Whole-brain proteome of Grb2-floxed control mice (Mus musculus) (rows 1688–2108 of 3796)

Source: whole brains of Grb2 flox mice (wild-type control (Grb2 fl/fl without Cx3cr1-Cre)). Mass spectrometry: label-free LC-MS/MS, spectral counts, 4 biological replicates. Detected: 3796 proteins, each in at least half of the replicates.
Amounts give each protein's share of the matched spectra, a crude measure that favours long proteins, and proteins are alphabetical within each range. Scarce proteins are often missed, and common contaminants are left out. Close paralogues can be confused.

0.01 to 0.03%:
- Aarsd1 – Alanyl-tRNA editing protein Aarsd1 [Q3THG9]
- Abcb7 – Iron-sulfur clusters transporter ABCB7, mitochondrial [Q61102]
- Abcf1 – ATP-binding cassette sub-family F member 1 [Q6P542]
- Abcf2 – ATP-binding cassette sub-family F member 2 [Q99LE6]
- Abhd16a – Phosphatidylserine lipase ABHD16A [Q9Z1Q2]
- Acbd3 – Golgi resident protein GCP60 [Q8BMP6]
- Acsl4 – Long-chain-fatty-acid--CoA ligase 4 [Q9QUJ7]
- Acyp2 – Acylphosphatase-2 [P56375]
- Adam23 – Disintegrin and metalloproteinase domain-containing protein 23 [Q9R1V7]
- Adrm1 – Proteasomal ubiquitin receptor ADRM1 [Q9JKV1]
- Ak2 – Adenylate kinase 2, mitochondrial [Q9WTP6]
- Alyref – THO complex subunit 4 [O08583]
- Apbb1 – Amyloid beta precursor protein binding family B member 1 [Q9QXJ1]
- Aplp1 – Amyloid beta precursor like protein 1 [Q03157]
- Arhgap21 – Rho GTPase-activating protein 21 [Q6DFV3]
- Arhgap32 – Rho GTPase-activating protein 32 [Q811P8]
- Arhgdib – Rho GDP-dissociation inhibitor 2 [Q61599]
- Arpc5l – Actin-related protein 2/3 complex subunit 5-like protein [Q9D898]
- Asah1 – Acid ceramidase [Q9WV54]
- Atp6v1f – V-type proton ATPase subunit F [Q9D1K2]
- Atp6v1g1 – V-type proton ATPase subunit G 1 [Q9CR51]
- Avl9 – Late secretory pathway protein AVL9 homolog [Q80U56]
- Bax – Apoptosis regulator BAX [Q07813]
- Bcl2l13 – Bcl-2-like protein 13 [P59017]
- Braf – Serine/threonine-protein kinase B-raf [P28028]
- Brk1 – Protein BRICK1 [Q91VR8]
- C2cd4c – C2 calcium-dependent domain-containing protein 4C [Q5HZI2]
- Cacnb1 – Voltage-dependent L-type calcium channel subunit beta-1 [Q8R3Z5]
- Camk2g – Calcium/calmodulin-dependent protein kinase type II subunit gamma [Q923T9]
- Casp3 – Caspase-3 [P70677]
- Cbx3 – Chromobox protein homolog 3 [P23198]
- Cc2d1a – Coiled-coil and C2 domain-containing protein 1A [Q8K1A6]
- Ccar1 – Cell division cycle and apoptosis regulator protein 1 [Q8CH18]
- Ccdc22 – Coiled-coil domain-containing protein 22 [Q9JIG7]
- Cdc42ep4 – Cdc42 effector protein 4 [Q9JM96]
- Cdh13 – Cadherin-13 [Q9WTR5]
- Cdk14 – Cyclin-dependent kinase 14 [O35495]
- Cdk17 – Cyclin-dependent kinase 17 [Q8K0D0]
- Cfl2 – Cofilin-2 [P45591]
- Cirbp – Cold-inducible RNA-binding protein [P60824]
- Clint1 – Clathrin interactor 1 [Q99KN9]
- Clpp – ATP-dependent Clp protease proteolytic subunit, mitochondrial [O88696]
- Cnpy2 – Protein canopy homolog 2 [Q9QXT0]
- Copg2 – Coatomer subunit gamma-2 [Q9QXK3]
- Cops6 – COP9 signalosome complex subunit 6 [O88545]
- Copz1 – Coatomer subunit zeta-1 [P61924]
- Cox5b – Cytochrome c oxidase subunit 5B, mitochondrial [P19536]
- Cplx1 – Complexin-1 [P63040]
- Cpne5 – Copine-5 [Q8JZW4]
- Cpsf7 – Cleavage and polyadenylation specificity factor subunit 7 [Q8BTV2]
- Crkl – Crk-like protein [P47941]
- Cryz – Quinone oxidoreductase [P47199]
- Csnk1e – Casein kinase I isoform epsilon [Q9JMK2]
- Cst3 – Cystatin-C [P21460]
- Ctps1 – CTP synthase 1 [P70698]
- Cyth2 – Cytohesin-2 [P63034]
- Dbi – Acyl-CoA-binding protein [P31786]
- Dcaf7 – DDB1- and CUL4-associated factor 7 [P61963]
- Dcx – Neuronal migration protein doublecortin [O88809]
- Ddc – Aromatic-L-amino-acid decarboxylase [O88533]
- Ddt – D-dopachrome decarboxylase [O35215]
- Decr1 – 2,4-dienoyl-CoA reductase [(3E)-enoyl-CoA-producing], mitochondrial [Q9CQ62]
- Dek – Protein DEK [Q7TNV0]
- Denr – Density-regulated protein [Q9CQJ6]
- Dhx30 – ATP-dependent RNA helicase DHX30 [Q99PU8]
- Dip2a – Disco-interacting protein 2 homolog A [Q8BWT5]
- Dnajc7 – DnaJ homolog subfamily C member 7 [Q9QYI3]
- Dtd1 – D-aminoacyl-tRNA deacylase 1 [Q9DD18]
- Dynll1 – Dynein light chain 1, cytoplasmic [P63168]
- Dynlrb1 – Dynein light chain roadblock-type 1 [P62627]
- Eci2 – Enoyl-CoA delta isomerase 2 [Q9WUR2]
- Edc4 – Enhancer of mRNA-decapping protein 4 [Q3UJB9]
- Eif1a – Eukaryotic translation initiation factor 1A [Q60872]
- Eif2b2 – Translation initiation factor eIF2B subunit beta [Q99LD9]
- Eif2b5 – Translation initiation factor eIF2B subunit epsilon [Q8CHW4]
- Eif3m – Eukaryotic translation initiation factor 3 subunit M [Q99JX4]
- Eloc – Elongin-C [P83940]
- Eml4 – Echinoderm microtubule-associated protein-like 4 [Q3UMY5]
- Enah – Protein enabled homolog [Q03173]
- Enoph1 – Enolase-phosphatase E1 [Q8BGB7]
- Ero1a – ERO1-like protein alpha [Q8R180]
- Erp44 – Endoplasmic reticulum resident protein 44 [Q9D1Q6]
- Exoc1 – Exocyst complex component 1 [Q8R3S6]
- Exoc2 – Exocyst complex component 2 [Q9D4H1]
- Exog – Nuclease EXOG, mitochondrial [Q8C163]
- Fam120c – Constitutive coactivator of PPAR-gamma-like protein 2 [Q8C3F2]
- Fam162a – Protein FAM162A [Q9D6U8]
- Fam98b – Protein FAM98B [Q80VD1]
- Fnbp1l – Formin-binding protein 1-like [Q8K012]
- Fsd1l – FSD1-like protein [Q8BYN5]
- Fth1 – Ferritin heavy chain [P09528]
- Gatad2b – Transcriptional repressor p66-beta [Q8VHR5]
- Gfpt1 – Glutamine--fructose-6-phosphate aminotransferase [isomerizing] 1 [P47856]
- Gga3 – ADP-ribosylation factor-binding protein GGA3 [Q8BMI3]
- Ggt7 – Glutathione hydrolase 7 [Q99JP7]
- Gipc1 – PDZ domain-containing protein GIPC1 [Q9Z0G0]
- Gltp – Glycolipid transfer protein [Q9JL62]
- Gmppb – Mannose-1-phosphate guanylyltransferase catalytic subunit beta [Q8BTZ7]
- Gmpr – GMP reductase 1 [Q9DCZ1]
- Gnb2 – Guanine nucleotide-binding protein G(I)/G(S)/G(T) subunit beta-2 [P62880]
- Gpsm1 – G-protein-signaling modulator 1 [Q6IR34]
- Grin1 – Glutamate receptor ionotropic, NMDA 1 [P35438]
- Gsk3a – Glycogen synthase kinase-3 alpha [Q2NL51]
- Gtf2i – General transcription factor II-I [Q9ESZ8]
- Gucy1a1 – Guanylate cyclase soluble subunit alpha-1 [Q9ERL9]
- Guk1 – Guanylate kinase [Q64520]
- H1f10 – H1.10 linker histone [A0A991ENW0]
- Habp4 – Intracellular hyaluronan-binding protein 4 [Q9JKS5]
- Hdac2 – Histone deacetylase 2 [P70288]
- Hdac6 – Protein deacetylase HDAC6 [Q9Z2V5]
- Hnrnpa3 – Heterogeneous nuclear ribonucleoprotein A3 [Q8BG05]
- Hnrnpdl – Heterogeneous nuclear ribonucleoprotein D-like [Q9Z130]
- Hnrnpul1 – Heterogeneous nuclear ribonucleoprotein U-like protein 1 [Q8VDM6]
- Hras – GTPase HRas [Q61411]
- Hsdl1 – Inactive hydroxysteroid dehydrogenase-like protein 1 [Q8BTX9]
- Hsdl2 – Hydroxysteroid dehydrogenase-like protein 2 [Q2TPA8]
- Inpp5a – Inositol polyphosphate-5-phosphatase A [Q7TNC9]
- Jpt1 – Jupiter microtubule associated homolog 1 [P97825]
- Kpna3 – Importin subunit alpha-4 [O35344]
- Lgals1 – Galectin-1 [P16045]
- Lgalsl – Galectin-related protein [Q8VED9]
- Lin7a – Protein lin-7 homolog A [Q8JZS0]
- Lin7c – Protein lin-7 homolog C [O88952]
- Lrrc4b – Leucine-rich repeat-containing protein 4B [P0C192]
- Lrrc59 – Leucine-rich repeat-containing protein 59 [Q922Q8]
- Lrrc7 – Leucine-rich repeat-containing protein 7 [Q80TE7]
- Lypla2 – Acyl-protein thioesterase 2 [Q9WTL7]
- Magi1 – Membrane-associated guanylate kinase, WW and PDZ domain-containing protein 1 [Q6RHR9]
- Mcts1 – Malignant T-cell-amplified sequence 1 [Q9DB27]
- Mcu – Calcium uniporter protein, mitochondrial [Q3UMR5]
- Mdp1 – Magnesium-dependent phosphatase 1 [Q9D967]
- Mob4 – MOB-like protein phocein [Q6PEB6]
- Mog – Myelin-oligodendrocyte glycoprotein [Q61885]
- Mta1 – Metastasis-associated protein MTA1 [Q8K4B0]
- Mtarc2 – Mitochondrial amidoxime reducing component 2 [Q922Q1]
- Mtch1 – Mitochondrial carrier homolog 1 [Q791T5]
- Mtmr1 – Phosphatidylinositol-3-phosphate phosphatase MTMR1 [Q9Z2C4]
- Nans – N-acetylneuraminate-9-phosphate synthase [Q99J77]
- Naxe – NAD(P)H-hydrate epimerase [Q8K4Z3]
- Nckipsd – NCK-interacting protein with SH3 domain [Q9ESJ4]
- Ndufa4 – Cytochrome c oxidase subunit NDUFA4 [Q62425]
- Ndufb10 – NADH dehydrogenase [ubiquinone] 1 beta subcomplex subunit 10 [Q9DCS9]
- Ndufb11 – NADH dehydrogenase [ubiquinone] 1 beta subcomplex subunit 11, mitochondrial [O09111]
- Ndufs6 – NADH dehydrogenase [ubiquinone] iron-sulfur protein 6, mitochondrial [P52503]
- Nfu1 – NFU1 iron-sulfur cluster scaffold homolog, mitochondrial [Q9QZ23]
- Nisch – Nischarin [Q80TM9]
- Nmral1 – NmrA-like family domain-containing protein 1 [Q8K2T1]
- Nrbp2 – Nuclear receptor-binding protein 2 [Q91V36]
- Nudt10 – Diphosphoinositol polyphosphate phosphohydrolase 3-alpha [P0C027]
- Nudt21 – Cleavage and polyadenylation specificity factor subunit 5 [Q9CQF3]
- Nup93 – Nuclear pore complex protein Nup93 [Q8BJ71]
- Nutf2 – Nuclear transport factor 2 [P61971]
- Ogfr – Opioid growth factor receptor [Q99PG2]
- Osbpl2 – Oxysterol-binding protein-related protein 2 [Q8BX94]
- Oxsr1 – Serine/threonine-protein kinase OSR1 [Q6P9R2]
- Pacs2 – Phosphofurin acidic cluster sorting protein 2 [Q3V3Q7]
- Pafah1b3 – Platelet-activating factor acetylhydrolase IB subunit alpha1 [Q61205]
- Pcbp2 – Poly(rC)-binding protein 2 [Q61990]
- Pck2 – Phosphoenolpyruvate carboxykinase [GTP], mitochondrial [Q8BH04]
- Pde4b – Phosphodiesterase [B1AWC9]
- Pdp1 – [Pyruvate dehydrogenase [acetyl-transferring]]-phosphatase 1, mitochondrial [Q3UV70]
- Pds5b – Sister chromatid cohesion protein PDS5 homolog B [Q4VA53]
- Pfas – Phosphoribosylformylglycinamidine synthase [Q5SUR0]
- Pfdn2 – Prefoldin subunit 2 [O70591]
- Pithd1 – PITH domain-containing protein 1 [Q8BWR2]
- Plxnb1 – Plexin-B1 [Q8CJH3]
- Pnpla8 – Calcium-independent phospholipase A2-gamma [Q8K1N1]
- Ppif – Peptidyl-prolyl cis-trans isomerase F, mitochondrial [Q99KR7]
- Ppm1g – Protein phosphatase 1G [Q61074]
- Ppp6c – Serine/threonine-protein phosphatase 6 catalytic subunit [Q9CQR6]
- Prkar1b – cAMP-dependent protein kinase type I-beta regulatory subunit [P12849]
- Prrc2a – Protein PRRC2A [Q7TSC1]
- Pten – Phosphatidylinositol 3,4,5-trisphosphate 3-phosphatase and dual-specificity protein phosphatase PTEN [O08586]
- Ptges2 – Prostaglandin E synthase 2 [Q8BWM0]
- Ptpra – Receptor-type tyrosine-protein phosphatase alpha [P18052]
- Puf60 – Poly(U)-binding-splicing factor PUF60 [Q3UEB3]
- Q8C3W1 – Uncharacterized protein C1orf198 homolog
- Q91V76 – Ester hydrolase C11orf54 homolog
- Rab4b – Ras-related protein Rab-4B [Q91ZR1]
- Rab6b – Ras-related protein Rab-6B [P61294]
- Raly – RNA-binding protein Raly [Q64012]
- Ranbp1 – Ran-specific GTPase-activating protein [P34022]
- Rap2a – Ras-related protein Rap-2a [Q80ZJ1]
- Rbp1 – Retinol-binding protein 1 [Q00915]
- Rdh14 – Retinol dehydrogenase 14 [Q9ERI6]
- Reep5 – Receptor expression-enhancing protein 5 [Q60870]
- Rgs6 – Regulator of G-protein signaling 6 [Q9Z2H2]
- Rhob – Rho-related GTP-binding protein RhoB [P62746]
- Ric8a – Chaperone Ric-8A [Q3TIR3]
- Rida – 2-iminobutanoate/2-iminopropanoate deaminase [P52760]
- Robo2 – Roundabout homolog 2 [Q7TPD3]
- Rpl19 – Large ribosomal subunit protein eL19 [P84099]
- Rpl22 – Large ribosomal subunit protein eL22 [P67984]
- Rpl30 – Large ribosomal subunit protein eL30 [P62889]
- Rpl32 – Large ribosomal subunit protein eL32 [P62911]
- Rpl34 – Large ribosomal subunit protein eL34 [Q9D1R9]
- Rpl35 – Large ribosomal subunit protein uL29 [Q6ZWV7]
- Rpl36 – Large ribosomal subunit protein eL36 [P47964]
- Rpl37a – Large ribosomal subunit protein eL43 [P61514]
- Rpl38 – Large ribosomal subunit protein eL38 [Q9JJI8]
- Rplp1 – Large ribosomal subunit protein P1 [P47955]
- Rps23 – Small ribosomal subunit protein uS12 [P62267]
- RTRAF – RNA transcription, translation and transport factor protein [Q9CQE8]
- Samm50 – Sorting and assembly machinery component 50 homolog [Q8BGH2]
- Sarnp – SAP domain-containing ribonucleoprotein [Q9D1J3]
- Sart3 – Spliceosome associated factor 3, U4/U6 recycling protein [Q9JLI8]
- Scarb2 – Lysosome membrane protein 2 [O35114]
- Scg2 – Secretogranin-2 [Q03517]
- Sdk2 – Protein sidekick-2 [Q6V4S5]
- Serpina1b – Alpha-1-antitrypsin 1-2 [P22599]
- Sf3a3 – Splicing factor 3A subunit 3 [Q9D554]
- Sgsm1 – Small G protein signaling modulator 1 [Q8BPQ7]
- Shtn1 – Shootin-1 [Q8K2Q9]
- Skt – Sickle tail protein [A2AQ25]
- Slc16a1 – Monocarboxylate transporter 1 [P53986]
- Slc25a1 – Tricarboxylate transport protein, mitochondrial [Q8JZU2]
- Slc30a3 – Probable proton-coupled zinc antiporter SLC30A3 [P97441]
- Smap – Small acidic protein [Q9R0P4]
- Smarca4 – SWI/SNF-related matrix-associated actin-dependent regulator of chromatin subfamily A member 4 [Q3TKT4]
- Sms – Spermine synthase [P97355]
- Snap29 – Synaptosomal-associated protein 29 [Q9ERB0]
- Snrpa – U1 small nuclear ribonucleoprotein A [Q62189]
- Snrpd3 – Small nuclear ribonucleoprotein Sm D3 [P62320]
- Snta1 – Alpha-1-syntrophin [Q61234]
- Snx30 – Sorting nexin-30 [Q8CE50]
- Snx5 – Sorting nexin-5 [Q9D8U8]
- Spag9 – C-Jun-amino-terminal kinase-interacting protein 4 [Q58A65]
- Sptb – Spectrin beta chain, erythrocytic [P15508]
- Srp54 – Signal recognition particle subunit SRP54 [P14576]
- Srp68 – Signal recognition particle subunit SRP68 [Q8BMA6]
- Srrm2 – Serine/arginine repetitive matrix protein 2 [Q8BTI8]
- Srsf4 – Serine/arginine-rich splicing factor 4 [Q8VE97]
- Srsf7 – Serine/arginine-rich splicing factor 7 [Q8BL97]
- Strip1 – Striatin-interacting protein 1 [Q8C079]
- Stt3a – Dolichyl-diphosphooligosaccharide--protein glycosyltransferase subunit STT3A [P46978]
- Stx16 – Syntaxin-16 [Q8BVI5]
- Sumo2 – Small ubiquitin-related modifier 2 [P61957]
- Syt12 – Synaptotagmin-12 [Q920N7]
- Tcea1 – Transcription elongation factor A protein 1 [P10711]
- Them4 – Acyl-coenzyme A thioesterase THEM4 [Q3UUI3]
- Thrap3 – Thyroid hormone receptor-associated protein 3 [Q569Z6]
- Tmed7 – Transmembrane emp24 domain-containing protein 7 [D3YZZ5]
- Tmem65 – Transmembrane protein 65 [Q4VAE3]
- Tnpo1 – Transportin-1 [Q8BFY9]
- Tpm1 – Tropomyosin alpha-1 chain [P58771]
- Tpm3 – Tropomyosin alpha-3 chain [P21107]
- Trappc11 – Trafficking protein particle complex subunit 11 [B2RXC1]
- Trappc4 – Trafficking protein particle complex subunit 4 [Q9ES56]
- Trappc9 – Trafficking protein particle complex subunit 9 [Q3U0M1]
- Txndc5 – Thioredoxin domain-containing protein 5 [Q91W90]
- Txnrd1 – Thioredoxin reductase 1, cytoplasmic [Q9JMH6]
- U2af1 – Splicing factor U2AF 35 kDa subunit [Q9D883]
- Ube3c – Ubiquitin-protein ligase E3C [Q80U95]
- Ubfd1 – Ubiquitin domain-containing protein UBFD1 [Q78JW9]
- Uchl5 – Ubiquitin carboxyl-terminal hydrolase isozyme L5 [Q9WUP7]
- Ufd1 – Ubiquitin recognition factor in ER-associated degradation protein 1 [P70362]
- Usp10 – Ubiquitin carboxyl-terminal hydrolase 10 [P52479]
- Usp47 – Ubiquitin carboxyl-terminal hydrolase 47 [Q8BY87]
- Vac14 – Protein VAC14 homolog [Q80WQ2]
- Vbp1 – Prefoldin subunit 3 [P61759]
- Vps18 – Vacuolar protein sorting-associated protein 18 homolog [Q8R307]
- Vps33b – Vacuolar protein sorting-associated protein 33B [P59016]
- Vwa8 – von Willebrand factor A domain-containing protein 8 [Q8CC88]
- Wasf3 – Actin-binding protein WASF3 [Q8VHI6]
- Washc2 – WASH complex subunit 2 [Q6PGL7]
- Wbp2 – WW domain-binding protein 2 [P97765]
- Zer1 – Protein zer-1 homolog [Q80ZJ6]
- Znf638 – Zinc finger protein 638 [Q61464]

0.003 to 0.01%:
- Abl2 – Tyrosine-protein kinase ABL2 [Q4JIM5]
- Acap2 – Arf-GAP with coiled-coil, ANK repeat and PH domain-containing protein 2 [Q6ZQK5]
- Acot13 – Acyl-coenzyme A thioesterase 13 [Q9CQR4]
- Acyp1 – Acylphosphatase-1 [P56376]
- Akr1e2 – 1,5-anhydro-D-fructose reductase [Q9DCT1]
- Akt1 – RAC-alpha serine/threonine-protein kinase [P31750]
- Ap3s1 – AP-3 complex subunit sigma-1 [Q9DCR2]
- Apc – Adenomatous polyposis coli protein [Q61315]
- Arfip2 – Arfaptin-2 [Q8K221]
- Armc8 – Armadillo repeat-containing protein 8 [Q9DBR3]
- Arpc1b – Actin-related protein 2/3 complex subunit 1B [Q9WV32]
- Atg7 – Ubiquitin-like modifier-activating enzyme ATG7 [Q9D906]
- Atp5f1d – ATP synthase F(1) complex subunit delta, mitochondrial [Q9D3D9]
- Atp5if1 – ATPase inhibitor, mitochondrial [O35143]
- Atp5mk – ATP synthase F(0) complex subunit k, mitochondrial [Q78IK2]
- Atp6ap1 – V-type proton ATPase subunit S1 [Q9R1Q9]
- Bcas3 – BCAS3 microtubule associated cell migration factor [Q8CCN5]
- Bri3bp – BRI3-binding protein [Q8BXV2]
- Btbd17 – BTB/POZ domain-containing protein 17 [Q9DB72]
- Cbr3 – Carbonyl reductase [NADPH] 3 [Q8K354]
- Ccdc47 – PAT complex subunit CCDC47 [Q9D024]
- Chchd3 – MICOS complex subunit Mic19 [Q9CRB9]
- Cpne2 – Copine-2 [P59108]
- Cpox – Oxygen-dependent coproporphyrinogen-III oxidase, mitochondrial [P36552]
- Cpsf6 – Cleavage and polyadenylation specificity factor subunit 6 [Q6NVF9]
- Csnk1a1 – Casein kinase I isoform alpha [Q8BK63]
- Csnk1g3 – Casein kinase I isoform gamma-3 [Q8C4X2]
- Ctnna1 – Catenin alpha-1 [P26231]
- Daam1 – Disheveled-associated activator of morphogenesis 1 [Q8BPM0]
- Dag1 – Dystroglycan 1 [Q62165]
- Dazap1 – DAZ-associated protein 1 [Q9JII5]
- Dcakd – Dephospho-CoA kinase domain-containing protein [Q8BHC4]
- Dctn5 – Dynactin subunit 5 [Q9QZB9]
- Dcun1d1 – DCN1-like protein 1 [Q9QZ73]
- Dmd – Dystrophin [P11531]
- Dnajb1 – DnaJ homolog subfamily B member 1 [Q9QYJ3]
- Dnajb4 – DnaJ homolog subfamily B member 4 [Q9D832]
- Efl1 – Elongation factor-like GTPase 1 [Q8C0D5]
- Eipr1 – EARP and GARP complex-interacting protein 1 [Q8K0G5]
- Endod1 – Endonuclease domain-containing 1 protein [Q8C522]
- Entpd2 – Ectonucleoside triphosphate diphosphohydrolase 2 [O55026]
- Ephx2 – Bifunctional epoxide hydrolase 2 [P34914]
- Esyt2 – Extended synaptotagmin-2 [Q3TZZ7]
- Faah – Fatty-acid amide hydrolase 1 [O08914]
- Faf2 – FAS-associated factor 2 [Q3TDN2]
- Fam171a2 – Protein FAM171A2 [A2A699]
- Fbxo22 – F-box only protein 22 [Q78JE5]
- Fhip1b – FHF complex subunit HOOK-interacting protein 1B [Q3U2I3]
- Fkbp5 – Peptidyl-prolyl cis-trans isomerase FKBP5 [Q64378]
- Flad1 – FAD synthase [Q8R123]
- Ftl1 – Ferritin light chain 1 [P29391]
- Fundc2 – FUN14 domain-containing protein 2 [Q9D6K8]
- Get4 – Golgi to ER traffic protein 4 homolog [Q9D1H7]
- Gfus – GDP-L-fucose synthase [P23591]
- Gga1 – ADP-ribosylation factor-binding protein GGA1 [Q8R0H9]
- Glb1 – Beta-galactosidase [P23780]
- Gpcpd1 – Glycerophosphocholine phosphodiesterase GPCPD1 [Q8C0L9]
- Grhpr – Glyoxylate reductase/hydroxypyruvate reductase [Q91Z53]
- H1-1 – Histone H1.1 [P43275]
- H3-3a – Histone H3.3 [P84244]
- Herc1 – HECT-type E3 ubiquitin transferase [E9PZP8]
- Hibch – 3-hydroxyisobutyryl-CoA hydrolase, mitochondrial [Q8QZS1]
- Hycc2 – Hyccin 2 [Q8C729]
- Ica1 – Islet cell autoantigen 1 [P97411]
- Impdh2 – Inosine-5'-monophosphate dehydrogenase 2 [P24547]
- Itpka – Inositol-trisphosphate 3-kinase A [Q8R071]
- Kbtbd11 – Kelch repeat and BTB domain-containing protein 11 [Q8BNW9]
- Kctd16 – BTB/POZ domain-containing protein KCTD16 [Q5DTY9]
- Lrrc40 – Leucine-rich repeat-containing protein 40 [Q9CRC8]
- Lxn – Latexin [P70202]
- Lysmd2 – LysM and putative peptidoglycan-binding domain-containing protein 2 [Q9D7V2]
- Lztfl1 – Leucine zipper transcription factor-like protein 1 [Q9JHQ5]
- Maged1 – Melanoma-associated antigen D1 [Q9QYH6]
- Mecr – Enoyl-[acyl-carrier-protein] reductase, mitochondrial [Q9DCS3]
- Mesd – LRP chaperone MESD [Q9ERE7]
- Micos13 – MICOS complex subunit MIC13 [Q8R404]
- Micu1 – Calcium uptake protein 1, mitochondrial [Q8VCX5]
- Mms19 – MMS19 nucleotide excision repair protein homolog [Q9D071]
- Mmut – Methylmalonyl-CoA mutase, mitochondrial [P16332]
- Mogs – Mannosyl-oligosaccharide glucosidase [Q80UM7]
- Mrps27 – Small ribosomal subunit protein mS27 [Q8BK72]
- Mtmr2 – Phosphatidylinositol-3,5-bisphosphate 3-phosphatase MTMR2 [Q9Z2D1]
- Naa25 – N-alpha-acetyltransferase 25, NatB auxiliary subunit [Q8BWZ3]
- Nedd4l – E3 ubiquitin-protein ligase NEDD4-like [Q8CFI0]
- Nsdhl – Sterol-4-alpha-carboxylate 3-dehydrogenase, decarboxylating [Q9R1J0]
- Nt5c – 5'(3')-deoxyribonucleotidase, cytosolic type [Q9JM14]
- Nt5c2 – Cytosolic purine 5'-nucleotidase [Q3V1L4]
- Ntrk2 – BDNF/NT-3 growth factors receptor [P15209]
- Nup205 – MKIAA0225 protein [Q6ZQG1]
- P2ry12 – P2Y purinoceptor 12 [Q9CPV9]
- Paip1 – Polyadenylate-binding protein-interacting protein 1 [Q8VE62]
- Pcdh7 – Protocadherin 7 [A0A0A6YY83]
- Pcyox1l – Prenylcysteine oxidase 1-like [Q8C7K6]
- Pcyt2 – Ethanolamine-phosphate cytidylyltransferase [Q922E4]
- Pdk3 – [Pyruvate dehydrogenase (acetyl-transferring)] kinase isozyme 3, mitochondrial [Q922H2]
- Pdlim5 – PDZ and LIM domain protein 5 [Q8CI51]
- Pdzd8 – PDZ domain-containing protein 8 [B9EJ80]
- Pgap1 – GPI inositol-deacylase [Q3UUQ7]
- Pgrmc2 – Membrane-associated progesterone receptor component 2 [Q80UU9]
- Phpt1 – 14 kDa phosphohistidine phosphatase [Q9DAK9]
- Pip4k2a – Phosphatidylinositol 5-phosphate 4-kinase type-2 alpha [O70172]
- Pip4k2c – Phosphatidylinositol 5-phosphate 4-kinase type-2 gamma [Q91XU3]
- Plch2 – 1-phosphatidylinositol 4,5-bisphosphate phosphodiesterase eta-2 [A2AP18]
- Plcxd3 – PI-PLC X domain-containing protein 3 [Q8BLJ3]
- Plxnc1 – Plexin-C1 [Q9QZC2]
- Plxnd1 – Plexin-D1 [Q3UH93]
- Pnma8b – PNMA family member 8B [G3X9N3]
- Pnpo – Pyridoxine-5'-phosphate oxidase [Q91XF0]
- Ppp1r2 – Protein phosphatase inhibitor 2 [Q9DCL8]
- Ppp2r5a – Serine/threonine-protein phosphatase 2A 56 kDa regulatory subunit alpha isoform [Q6PD03]
- Ppp6r1 – Serine/threonine-protein phosphatase 6 regulatory subunit 1 [Q7TSI3]
- Prpsap2 – Phosphoribosyl pyrophosphate synthase-associated protein 2 [Q8R574]
- Prxl2b – Prostamide/prostaglandin F synthase [Q9DB60]
- Ptpn5 – Tyrosine-protein phosphatase non-receptor type 5 [P54830]
- Pycr3 – Pyrroline-5-carboxylate reductase 3 [Q9DCC4]
- Rab11fip2 – Rab11 family-interacting protein 2 [G3XA57]
- Ralgapa1 – Ral GTPase-activating protein subunit alpha-1 [Q6GYP7]
- Ranbp6 – Ran-binding protein 6 [Q8BIV3]
- Rbfox1 – RNA binding protein fox-1 homolog 1 [Q9JJ43]
- Rbm25 – RNA-binding protein 25 [B2RY56]
- Scyl2 – SCY1-like protein 2 [Q8CFE4]
- Sdhc – Succinate dehydrogenase cytochrome b560 subunit, mitochondrial [Q9CZB0]
- Sec13 – Protein SEC13 homolog [Q9D1M0]
- Setd3 – Actin-histidine N-methyltransferase [Q91WC0]
- Sez6l2 – Seizure 6-like protein 2 [Q4V9Z5]
- Slc24a2 – Sodium/potassium/calcium exchanger 2 [Q8BUN9]
- Slc25a51 – Mitochondrial nicotinamide adenine dinucleotide transporter SLC25A51 [Q5HZI9]
- Slc2a13 – Proton myo-inositol cotransporter [Q3UHK1]
- Slc39a10 – Zinc transporter ZIP10 [Q6P5F6]
- Slc7a14 – Solute carrier family 7 member 14 [Q8BXR1]
- Slc7a5 – Large neutral amino acids transporter small subunit 1 [Q9Z127]
- Smpd3 – Sphingomyelin phosphodiesterase 3 [Q9JJY3]
- Snrpd1 – Small nuclear ribonucleoprotein Sm D1 [P62315]
- Sorl1 – Sortilin-related receptor [O88307]
- Sos1 – Son of sevenless homolog 1 [Q62245]
- Sparc – SPARC [P07214]
- Spon1 – Spondin-1 [Q8VCC9]
- Srsf5 – Serine/arginine-rich splicing factor 5 [O35326]
- Stx8 – Syntaxin-8 [O88983]
- Supt5h – Transcription elongation factor SPT5 [O55201]
- Taok2 – Serine/threonine-protein kinase TAO2 [Q6ZQ29]
- Thumpd1 – THUMP domain-containing protein 1 [Q99J36]
- Tmed9 – Transmembrane emp24 domain-containing protein 9 [Q99KF1]
- Tmem132a – Transmembrane protein 132A [Q922P8]
- Tpm4 – Tropomyosin alpha-4 chain [Q6IRU2]
- Trappc6b – Trafficking protein particle complex subunit 6B [Q9D289]
- Trnt1 – CCA tRNA nucleotidyltransferase 1, mitochondrial [Q8K1J6]
- Ube2v1 – Ubiquitin-conjugating enzyme E2 variant 1 [Q9CZY3]
- Vps11 – Vacuolar protein sorting-associated protein 11 homolog [Q91W86]
- Vps13a – Intermembrane lipid transfer protein VPS13A [Q5H8C4]
- Vps28 – Vacuolar protein sorting-associated protein 28 homolog [Q9D1C8]
- Vps4a – Vacuolar protein sorting-associated protein 4A [Q8VEJ9]
- Vwa5a – von Willebrand factor A domain-containing protein 5A [Q99KC8]